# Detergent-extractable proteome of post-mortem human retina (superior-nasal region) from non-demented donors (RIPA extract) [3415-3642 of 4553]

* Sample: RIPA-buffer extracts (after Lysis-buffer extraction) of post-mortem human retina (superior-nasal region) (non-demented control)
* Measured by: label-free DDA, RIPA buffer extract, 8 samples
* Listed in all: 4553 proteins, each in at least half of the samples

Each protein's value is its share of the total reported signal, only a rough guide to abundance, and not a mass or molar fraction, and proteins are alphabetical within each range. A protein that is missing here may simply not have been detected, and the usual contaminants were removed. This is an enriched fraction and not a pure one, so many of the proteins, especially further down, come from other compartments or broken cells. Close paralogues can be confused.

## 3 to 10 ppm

| Gene | Known location |
| --- | --- |
| ABCB8 | mitochondrion |
| ABHD6 | late endosome membrane and lysosome |
| ACOT1 | cytoplasm and cytosol |
| ACTA2 | cytoplasm and cytoskeleton |
| ADAM17 | cell membrane |
| ADISSP | secreted |
| AGAP2 | cytoplasm and nucleus |
| ALDOB | cytoplasm and cytosol |
| ALG5 | endoplasmic reticulum |
| ALG6 | endoplasmic reticulum |
| ALKBH5 | nucleus |
| ANLN | nucleus and cytoplasm |
| ANTXR1 | cell membrane and cell projection |
| AP1M1 | Golgi and cytoplasmic vesicle |
| APBB1 | cell membrane and cytoplasm |
| APIP | cytoplasm |
| ARFIP2 | Golgi |
| BANF1 | nucleus and chromosome |
| BCO1 | cytoplasm and cytosol |
| BIN3 | cytoplasm and cytoskeleton |
| BNIP3 | mitochondrion |
| BZW1 |  |
| C1QL1 | secreted |
| CBL | cytoplasm and cell membrane |
| CCNY | cell membrane and nucleus |
| CD2AP | cytoplasm and cytoskeleton |
| CD2BP2 | cytoplasm and nucleus |
| CD38 | cell surface and membrane |
| CDC42EP1 | endomembrane system and cytoplasm |
| CDH11 | cell membrane |
| CELSR2 | cell membrane |
| CERS4 | endoplasmic reticulum |
| CFAP36 | nucleus and cytoplasm |
| CHTOP | nucleus and nucleolus |
| CMC2 | mitochondrion |
| CNMD | secreted and extracellular space |
| CNN1 |  |
| COL9A1 | secreted and extracellular space |
| COPE | cytoplasm and Golgi |
| CPNE8 |  |
| CRYGB |  |
| CSTF1 | nucleus |
| CTNNBIP1 | cytoplasm and nucleus |
| CTTNBP2 | cytoplasm and cell cortex |
| DHPS |  |
| DIDO1 | cytoplasm and nucleus |
| DIRAS2 | cell membrane |
| DNAJC10 | endoplasmic reticulum |
| DOCK4 | cell membrane and cell projection |
| ECI2 | mitochondrion and peroxisome |
| EGFLAM | secreted and extracellular space |
| EHD1 | recycling endosome membrane and early endosome membrane |
| EIF3E | cytoplasm and nucleus |
| ELAVL2 |  |
| EPHA2 | cell membrane and cell projection |
| EPHA5 | cell membrane and cell projection |
| EPM2AIP1 | endoplasmic reticulum |
| ERICH5 |  |
| FAIM2 | cell membrane and membrane raft |
| FBXO3 | nucleus |
| FITM2 | endoplasmic reticulum |
| FKBP15 | cytoplasm and cell projection |
| FMN2 | cytoplasm and cytoskeleton |
| FNBP1L | cytoplasm and cytoskeleton |
| FRRS1L | cell membrane and synapse |
| FSD1L |  |
| FSTL1 | secreted |
| FUCA1 | lysosome |
| FXR2 | cytoplasm and cytoplasmic ribonucleoprotein granule |
| GATM | mitochondrion and cytoplasm |
| GCHFR | nucleus and cytoplasm |
| GFER | mitochondrion and cytoplasm |
| GFRA1 | cell membrane and Golgi |
| GID8 | cytoplasm and nucleus |
| GNB4 |  |
| GRM5 | cell membrane |
| GSPT1 |  |
| HDAC1 | nucleus |
| HDLBP | cytoplasm and nucleus |
| HIP1 | cytoplasm and nucleus |
| HOMER2 | cytoplasm and cell membrane |
| HS1BP3 |  |
| HS2ST1 | Golgi |
| HSCB | cytoplasm and mitochondrion |
| HSD17B11 | endoplasmic reticulum and lipid droplet |
| HTATSF1 | nucleus and chromosome |
| IDS | lysosome |
| IFT25 | cell projection and cilium |
| IGHA2 | secreted and cell membrane |
| IQSEC2 | cytoplasm |
| ISCA1 | mitochondrion |
| ITPR2 | endoplasmic reticulum and cytoplasmic vesicle |
| KIAA1143 |  |
| KIAA1191 | cytoplasm |
| KIF5C | cytoplasm and cytoskeleton |
| LPCAT2 | endoplasmic reticulum and Golgi |
| LRIT1 | endoplasmic reticulum and cell projection |
| LRRC7 | cytoplasm and postsynaptic density |
| LRRFIP2 |  |
| LSP1 | cell membrane |
| LUZP1 | cytoplasm and cytoskeleton |
| MAP6D1 | Golgi and cytoplasm |
| MAPDA |  |
| MCCC1 | mitochondrion |
| MCFD2 | endoplasmic reticulum and Golgi |
| MCU | mitochondrion |
| MEGF10 | cell membrane and cell projection |
| MFN2 | mitochondrion |
| MGRN1 | early endosome and cytoplasm |
| Mgu | cytoplasm and cytosol |
| MOB4 | cytoplasm and perinuclear region |
| MRPL1 | mitochondrion |
| MRPL19 | mitochondrion |
| MRPL49 | mitochondrion |
| MRRF | mitochondrion |
| MTMR3 | cytoplasm and cytosol |
| NAAA | lysosome and membrane |
| NACA4P |  |
| NADK2 | mitochondrion |
| NAP1L5 | nucleus |
| NFS1 | mitochondrion and cytoplasm |
| NIBAN1 | cytoplasm and membrane |
| NIPAL3 | membrane |
| NOLC1 | nucleus and nucleolus |
| NRXN1 | presynaptic cell membrane |
| NRXN2 | presynaptic cell membrane |
| NUMBL | cytoplasm |
| NXNL1 | cell projection and cilium |
| OGFR | cytoplasm and nucleus |
| OSBP2 | membrane and cytoplasmic vesicle |
| OSGEP | cytoplasm and nucleus |
| OTX2 | nucleus |
| P4HA1 | endoplasmic reticulum |
| PAK2 | cytoplasm and nucleus |
| PALLD | cytoplasm and cytoskeleton |
| PARL | mitochondrion and nucleus |
| PCDH7 | cell membrane |
| PIP4K2B | endoplasmic reticulum and cell membrane |
| PKIG |  |
| PLA2G12A | secreted and cytoplasm |
| PLCD3 | membrane and cytoplasm |
| PLEKHA5 | cytoplasm |
| PMP2 | cytoplasm |
| PNMA6F |  |
| POFUT1 | endoplasmic reticulum |
| POLDIP3 | nucleus and cytoplasm |
| POMGNT2 | endoplasmic reticulum |
| PPM1E | nucleus and cytoplasm |
| PPP1R11 |  |
| PPP2CA | cytoplasm and nucleus |
| PPP2CB | cytoplasm and nucleus |
| PRCC | nucleus |
| PRRC2A | cytoplasm and nucleus |
| PRRT2 | cell membrane and presynaptic cell membrane |
| PRUNE2 | cytoplasm |
| PSEN1 | endoplasmic reticulum and Golgi |
| PSMD5 |  |
| PTGS1 | microsome membrane and endoplasmic reticulum |
| PTPRA | cell membrane and cell junction |
| PTPRN | membrane and cytoplasmic vesicle |
| REPS1 | membrane and clathrin-coated pit |
| RFTN2 | cell membrane |
| RGS10 | cytoplasm and cytosol |
| RHOC | cell membrane and cleavage furrow |
| RING1 | nucleus |
| RNF126 | cytoplasm and nucleus |
| RPE |  |
| RPL36AL | cytoplasm |
| RRAGA | cytoplasm and nucleus |
| RRM2B | cytoplasm and nucleus |
| SCIN | cytoplasm and cytoskeleton |
| SCRN3 |  |
| SDF2 | secreted |
| SDF4 | Golgi and cytoplasm |
| SDHAF4 | mitochondrion |
| SEH1L | chromosome and centromere |
| SEMA4A | cell membrane |
| SEPHS1 | cell membrane and nucleus |
| SERPINA7 | secreted |
| SGCD | cell membrane and sarcolemma |
| SH3GLB1 | cytoplasm and Golgi |
| SHANK2 | apical cell membrane and cytoplasm |
| SHC3 |  |
| SLC14A1 | cell membrane and basolateral cell membrane |
| SLC25A31 | mitochondrion and membrane |
| SLC37A4 | endoplasmic reticulum |
| SMARCE1 | nucleus |
| SMCHD1 | chromosome |
| SMNDC1 | nucleus and cajal body |
| SPOCK1 | secreted and extracellular space |
| SQSTM1 | cytoplasmic vesicle and autophagosome |
| SRRM1 | nucleus |
| SRXN1 | cytoplasm |
| SST | secreted |
| STARD9 | cytoplasm and cytoskeleton |
| SZRD1 |  |
| TBC1D10B | cytoplasm and cell membrane |
| TBCD | cell junction and tight junction |
| TECPR1 | cytoplasmic vesicle and autophagosome membrane |
| TFAM | mitochondrion |
| TMEM143 | membrane |
| TMEM163 | cytoplasmic vesicle and secretory vesicle |
| TMEM165 | Golgi |
| TMEM50B | endoplasmic reticulum and Golgi |
| TMEM9 | lysosome and late endosome membrane |
| TMTC3 | membrane and endoplasmic reticulum |
| TNS3 | cell junction and focal adhesion |
| TP53I3 |  |
| TRAPPC1 | Golgi and endoplasmic reticulum |
| TSC22D3 | cytoplasm and nucleus |
| TSPAN15 | cell membrane and late endosome membrane |
| TSSC4 | nucleus and cytoplasm |
| TTN | cytoplasm and nucleus |
| TYW5 |  |
| UBB | cytoplasm and nucleus |
| UBE2R2 |  |
| UBXN6 | cytoplasm and cytosol |
| UNC119B | cell projection and cilium |
| UNC13A | cytoplasm and cell membrane |
| URM1 | cytoplasm |
| UTRN | postsynaptic cell membrane and cytoplasm |
| VSX2 | nucleus |
| VTI1A | cytoplasmic vesicle and Golgi |
| WDR45B | preautophagosomal structure and lysosome |
| WIF1 | secreted |
| ZER1 |  |
| ZNF787 | nucleus |
| ZRANB2 | nucleus |